Vitis vinifera VIT_09s0002g05250, Aminotransferase class I/classII large domain-containing protein

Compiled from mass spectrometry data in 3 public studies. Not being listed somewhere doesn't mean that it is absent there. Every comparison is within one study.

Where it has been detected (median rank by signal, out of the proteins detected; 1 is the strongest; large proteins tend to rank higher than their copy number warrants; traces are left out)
berry skin (Vitis vinifera with Vitis labrusca)	rank 140 of 820 (1 study)
berry skin	rank 160 of 1000 (1 study)
berry skin (Vitis vinifera with Vitis berlandieri with Vitis riparia)	rank 210 of 1000 (1 study)
leaf (Vitis vinifera with Grapevine red blotch virus)	rank 770 of 3000 (1 study)
leaf	rank 880 of 2900 (1 study)
young leaf	rank 830 of 2400 (1 study)
young leaf (Vitis vinifera with Grapevine red blotch virus)	rank 920 of 2400 (1 study)
leaf petiole (Vitis vinifera with Grapevine red blotch virus)	rank 2000 of 4000 (1 study)
leaf petiole	rank 2200 of 3900 (1 study)

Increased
veraison vs pre-veraison — berry mesocarp of Niagara Rosada grapevine — 7.7x (n=3)
post-veraison vs pre-veraison — berry mesocarp of Niagara Rosada grapevine — 7.4x (n=3)